Metabolites in culture supernatant of poplar-derived Streptomyces mirabilis grown in R2A medium

Streptomyces mirabilis, a soil actinomycete here isolated from a Populus tree, was cultured in R2A broth. R2A is a dilute medium built from yeast extract, peptone, casamino acids, glucose, starch and pyruvate. The dried supernatant was extracted with aqueous methanol and profiled by untargeted reversed-phase LC-MS/MS in positive ion mode, and compounds were annotated by spectral library matching.

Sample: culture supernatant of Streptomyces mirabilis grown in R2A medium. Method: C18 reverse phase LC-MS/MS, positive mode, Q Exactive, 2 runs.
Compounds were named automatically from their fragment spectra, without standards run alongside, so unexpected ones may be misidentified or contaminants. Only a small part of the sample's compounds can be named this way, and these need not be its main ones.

molecule,runs_found_in
Cyclo(Trp-Pro),2/2
Dehydroxynocardamine,2/2
Deferrioxamine E,1/2

Dehydroxynocardamine and desferrioxamine E are cyclic hydroxamate siderophores of the desferrioxamine family, which streptomycetes release under iron limitation. Cyclo(Trp-Pro) (brevianamide F) is a common microbial diketopiperazine, but it may also come partly from the peptone in the medium.